# PI4KB Phosphatidylinositol 4-kinase beta, Homo sapiens [Q9UBF8] (entries 1 to 178 of 357)

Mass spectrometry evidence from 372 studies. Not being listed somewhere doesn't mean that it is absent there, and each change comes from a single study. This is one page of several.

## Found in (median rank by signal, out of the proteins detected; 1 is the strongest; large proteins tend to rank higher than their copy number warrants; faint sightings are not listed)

- Flp-In 293 cells  no. 1400 of 7700 (1 study)
- MEL202 R625G-DEG cells  no. 1700 of 7900 (1 study)
- soleus muscle  no. 1600 of 5800 (1 study)
- HCCLM3 cells  no. 1800 of 5800 (1 study)
- skin fibroblasts  no. 1800 of 5800 (2 studies, 1100 to 2500)
- SaOS-2 cells  no. 2000 of 7000 (1 study)
- iPSC-derived macrophages  no. 2400 of 7200 (2 studies, 1600 to 3200)
- Huh7 cells (Homo sapiens with MERS coronavirus)  no. 2400 of 6900 (1 study)
- AML cells  no. 2200 of 6200 (2 studies, 2000 to 2500)
- LM2 cells  no. 2500 of 7400 (1 study)
- D283 Med cells  no. 2900 of 9600 (1 study)
- bone marrow mesenchymal stem cells  no. 2500 of 7100 (1 study)
- osteosarcoma cells  no. 2600 of 7100 (1 study)
- cultured breast cell line  no. 2600 of 6900 (1 study)
- osteoblasts  no. 2600 of 7100 (1 study)
- organotypic epidermis  no. 2600 of 6700 (1 study)
- cholangiocytes  no. 2800 of 7500 (1 study)
- cancer-associated fibroblasts  no. 2600 of 6400 (1 study)
- SEM cells  no. 3000 of 8100 (1 study)
- NCI-H929 cells  no. 3100 of 8500 (1 study)
- UPMD2 cells  no. 1900 of 3200 (1 study)
- breast tumor  no. 2800 of 6700 (1 study)
- glioma stem cells  no. 3200 of 8500 (2 studies, 2100 to 4200)
- DAOY cells  no. 2600 of 5900 (2 studies, 2500 to 2800)
- NB1 cells  no. 3200 of 8300 (2 studies, 1700 to 4600)
- THP-1 macrophages (Homo sapiens with Vaccinia virus)  no. 3000 of 7200 (1 study)
- OCI-Ly1 cells  no. 3100 of 7900 (1 study)
- mammary xenograft tumor (Homo sapiens with Mus musculus)  no. 3200 of 8100 (1 study)
- MD55A3 cells  no. 3100 of 7700 (1 study)
- lymphoma cell lines  no. 3500 of 9100 (1 study)
- VCaP cells  no. 3100 of 7100 (1 study)
- HEK293 Flp-In cells  no. 3400 of 8400 (1 study)
- HFFF-TERT fibroblasts (Homo sapiens with Human betaherpesvirus 5)  no. 3100 of 7000 (2 studies, 3000 to 3200)
- Huh7 cells (Homo sapiens with SARS coronavirus)  no. 3000 of 6500 (1 study)
- RC-K8 cells  no. 3300 of 7800 (1 study)
- hCMEC/D3 cells  no. 2800 of 5500 (2 studies, 1200 to 4300)
- KBM-7 cells  no. 3200 of 7500 (1 study)
- MM.1S cells  no. 3200 of 7000 (3 studies, 3000 to 4100)
- cancer cell lines  no. 3100 of 6900 (2 studies, 3100 to 3200)
- HEK293T cells (Homo sapiens with Severe acute respiratory syndrome coronavirus 2)  no. 2700 of 5200 (1 study)
- HFFF2 cells  no. 3100 of 6700 (1 study)
- K029A cells  no. 3100 of 6600 (1 study)
- frontal cortex  no. 2400 of 4100 (1 study)
- differentiated neural progenitor cells  no. 2900 of 5900 (1 study)
- HMC3 cells  no. 3400 of 8200 (1 study)
- MCF7 and T47D cells  no. 3300 of 7400 (1 study)
- urothelial cells  no. 3300 of 7500 (1 study)
- THP-1 cells (Homo sapiens with Semliki Forest virus)  no. 2700 of 4900 (1 study)
- kidney tubular epithelial cells  no. 3700 of 9200 (1 study)
- giant cell tumor of bone cells  no. 3200 of 7000 (1 study)
- iPSC-derived retinal pigment epithelium  no. 3300 of 7600 (1 study)
- BT-549 cells  no. 3300 of 7200 (2 studies, 2700 to 3900)
- urothelial cells (Homo sapiens with BK polyomavirus)  no. 3300 of 7500 (1 study)
- HFFF-TERT fibroblasts (Homo sapiens with human cytomegalovirus)  no. 3300 of 7300 (1 study)
- HFFF2 cells (Homo sapiens with Human betaherpesvirus 5)  no. 3200 of 6800 (1 study)
- OMM2.5 cells  no. 2300 of 3400 (1 study)
- A549-ACE2 cells (Homo sapiens with Severe acute respiratory syndrome coronavirus 2)  no. 2800 of 5200 (1 study)
- skeletal muscle fibers  no. 2200 of 3200 (1 study)
- A549-ACE2 cells  no. 2900 of 5100 (1 study)
- HL-60 cells  no. 2900 of 5400 (3 studies, 1200 to 4000)
- foreskin fibroblasts  no. 3800 of 9000 (1 study)
- OECM-1 cells  no. 3300 of 6700 (1 study)
- JJN-3 cells  no. 3700 of 8400 (1 study)
- Ewing sarcoma cells  no. 3500 of 7300 (1 study)
- UT-7 cells  no. 3100 of 5900 (1 study)
- HMy2.C1R cells  no. 3600 of 7700 (1 study)
- ovarian clear cell carcinoma cells  no. 3200 of 6100 (1 study)
- EGI-1 cells  no. 3100 of 5800 (1 study)
- renal proximal tubular epithelial cells (Homo sapiens with BK polyomavirus)  no. 3600 of 7500 (1 study)
- 293T cells (Homo sapiens with Severe acute respiratory syndrome coronavirus 2)  no. 3600 of 7600 (1 study)
- 293T cells  no. 3600 of 7600 (1 study)
- renal proximal tubular epithelial cells  no. 3600 of 7500 (1 study)
- HEK293T cells  no. 3100 of 5800 (27 studies, middle half 2500 to 3500)
- SKM-1 cells  no. 3200 of 6000 (1 study)
- mesenchymal stem cells  no. 3600 of 7500 (1 study)
- OCI-AML3 cells  no. 3000 of 5100 (2 studies, 2500 to 3400)
- melanoma  no. 3600 of 7400 (2 studies, 2300 to 4900)
- T-ALL cells  no. 3600 of 7500 (1 study)
- MDA-MB-468 cells  no. 4300 of 11000 (1 study)
- hTERT RPE-1 cells  no. 3700 of 7800 (2 studies, 3100 to 4300)
- midbrain organoids  no. 3300 of 6300 (1 study)
- cultured adipocytes  no. 3200 of 6000 (1 study)
- lung tumor  no. 3400 of 6600 (2 studies, 2700 to 4100)
- AC16 cells (Homo sapiens with Severe acute respiratory syndrome coronavirus 2)  no. 2800 of 4400 (1 study)
- WM239A cells  no. 3600 of 7200 (1 study)
- SK-MEL-28 cells  no. 4400 of 11000 (1 study)
- HEK293 cells  no. 3600 of 7100 (25 studies, middle half 3100 to 4200)
- 1321N1 cells  no. 4400 of 11000 (1 study)
- OPM-2 cells  no. 3900 of 8100 (1 study)
- JeKo-1 cells  no. 3200 of 5500 (1 study)
- MIA PaCa-2 cells  no. 3500 of 6500 (4 studies, 2900 to 5500)
- iPSC-derived neural cells  no. 3900 of 8300 (1 study)
- mesangial cells  no. 3600 of 6800 (1 study)
- MCF-7 cells  no. 3700 of 7000 (14 studies, middle half 2700 to 4000)
- A375 cells  no. 3500 of 6500 (8 studies, middle half 2700 to 4500)
- PL-21 cells  no. 3300 of 5700 (1 study)
- bronchial epithelial cells  no. 3200 of 5500 (1 study)
- bronchial epithelial cells (Homo sapiens with Severe acute respiratory syndrome coronavirus 2)  no. 3200 of 5400 (1 study)
- HCT116 cells  no. 4100 of 8700 (5 studies, 3500 to 5000)
- H460 cells  no. 3600 of 6500 (1 study)
- umbilical vein endothelial cells  no. 3400 of 5900 (3 studies, 2200 to 3400)
- OCI-AML5 cells  no. 3400 of 5900 (1 study)
- prefrontal cortex  no. 4100 of 8500 (1 study)
- bronchial epithelial cells (Homo sapiens with Severe acute respiratory syndrome-related coronavirus)  no. 3300 of 5400 (1 study)
- colorectal cancer organoids  no. 3600 of 6400 (1 study)
- TEX cells  no. 3700 of 6800 (1 study)
- RKO cells  no. 3800 of 7300 (3 studies, 3600 to 4300)
- HaCaT cells (Homo sapiens with Human alphaherpesvirus 1)  no. 3600 of 6600 (1 study)
- MDA-MB-231 cells  no. 4100 of 8500 (6 studies, 3700 to 5200)
- NCI-H1975 cells  no. 4000 of 7900 (1 study)
- THP-1 macrophages  no. 3400 of 5600 (4 studies, 2700 to 3400)
- pancreatic neuroendocrine neoplasm  no. 3800 of 7000 (1 study)
- PC-3 cells  no. 3900 of 7500 (5 studies, 3700 to 4900)
- pancreatic islets  no. 3700 of 6900 (1 study)
- cerebral organoids  no. 3900 of 7500 (3 studies, 3600 to 4600)
- NCI-H1568 cells  no. 3800 of 7200 (1 study)
- skeletal muscle  no. 3200 of 5100 (1 study)
- THP-1 cells  no. 3600 of 6100 (9 studies, middle half 2800 to 3600)
- cultured cancer cells  no. 4200 of 8300 (1 study)
- T47D cells  no. 3800 of 6900 (1 study)
- QBI-293 cells  no. 3800 of 7000 (1 study)
- Huh7 cells  no. 4000 of 7600 (5 studies, 2900 to 5000)
- HAP1 cells  no. 3900 of 7400 (6 studies, 2100 to 4600)
- Ramos cells  no. 3700 of 6700 (2 studies, 3600 to 3900)
- Huh7 cells (Homo sapiens with Severe acute respiratory syndrome coronavirus 2)  no. 4000 of 7600 (1 study)
- LS1034 cells  no. 4100 of 7900 (1 study)
- prostate cancer cells  no. 4200 of 8400 (2 studies, 3500 to 4900)
- LS180 cells  no. 4800 of 11000 (1 study)
- fibroblasts (Homo sapiens with Murine respirovirus)  no. 4000 of 7300 (1 study)
- LM3 cells  no. 3400 of 5300 (1 study)
- K562 cells  no. 3900 of 7000 (15 studies, middle half 2800 to 4200)
- hippocampus  no. 3400 of 5300 (1 study)
- LP-1 cells  no. 4200 of 8100 (1 study)
- MCF10A cells  no. 4000 of 7300 (4 studies, 3800 to 5500)
- granulosa cells  no. 3500 of 5700 (1 study)
- MM6 cells  no. 3600 of 5900 (1 study)
- NALM-6 cells  no. 4200 of 8100 (1 study)
- iPSC-derived astrocytes (Homo sapiens with JC polyomavirus)  no. 4100 of 7600 (1 study)
- BLM cells  no. 4100 of 7700 (1 study)
- iPSC-derived endothelial cells  no. 3900 of 6700 (1 study)
- HFFF-TERT fibroblasts (Homo sapiens with Vaccinia virus)  no. 3900 of 6900 (2 studies, 3700 to 4200)
- A-498 cells  no. 4100 of 7400 (1 study)
- HFFF-TERT fibroblasts  no. 3900 of 6900 (2 studies, 3700 to 4200)
- ARPE-19 cells  no. 3800 of 6600 (2 studies, 2900 to 4800)
- SD-1 cells  no. 3600 of 5700 (1 study)
- 22Rv1 cells  no. 3800 of 6300 (2 studies, 3600 to 4000)
- H4 cells  no. 3400 of 5100 (1 study)
- pancreatic cancer cells  no. 4000 of 7000 (2 studies, 3100 to 4900)
- iPSC-derived myoblasts  no. 3600 of 5700 (1 study)
- Panc 10.05 cells  no. 3500 of 5500 (1 study)
- SK-MEL-147 cells  no. 4300 of 8000 (1 study)
- perirhinal cortex  no. 3400 of 4900 (1 study)
- CA1 region of hippocampus  no. 3500 of 5300 (1 study)
- HUVEC  no. 3900 of 6500 (5 studies, 2200 to 5800)
- AC16 cells  no. 3900 of 6500 (2 studies, 3800 to 4000)
- Kasumi-1 cells  no. 3700 of 5900 (1 study)
- T-REx-293 cells  no. 4100 of 7100 (2 studies, 3100 to 5000)
- EOL-1 cells  no. 3700 of 5900 (1 study)
- PLB-985 cells  no. 3700 of 5900 (1 study)
- U1 cells (Homo sapiens with Human immunodeficiency virus 1)  no. 3900 of 6400 (1 study)
- Mono-Mac-6 cells  no. 3800 of 6000 (1 study)
- iPSC-derived astrocytes  no. 4000 of 6900 (2 studies, 3300 to 4800)
- embryonic stem cells  no. 4600 of 9000 (3 studies, 3700 to 4600)
- SET-2 cells  no. 3700 of 5900 (1 study)
- H1299 cells  no. 4200 of 7500 (2 studies, 3600 to 4900)
- SH-SY5Y cells  no. 4700 of 9400 (5 studies, 3300 to 5400)
- skin  no. 3600 of 5400 (1 study)
- lentoid bodies  no. 4600 of 8700 (1 study)
- SK-N-BE(2) cells  no. 4100 of 6800 (2 studies, 3300 to 4900)
- hESC-derived organoids  no. 4200 of 7200 (1 study)
- HEL92.1.7 cells  no. 3800 of 5800 (1 study)
- SIG-M5 cells  no. 3800 of 5800 (1 study)
- KG-1a cells  no. 3900 of 6000 (1 study)
- iPSC-derived neuronal cells  no. 4400 of 7600 (1 study)
- iPSC-derived dopaminergic neurons  no. 4700 of 8800 (1 study)
- A549 cells  no. 4600 of 8200 (6 studies, 3600 to 5400)
- GSC456 glioblastoma stem cells  no. 4200 of 7000 (1 study)
- U251 cells  no. 4100 of 6600 (2 studies, 3600 to 4600)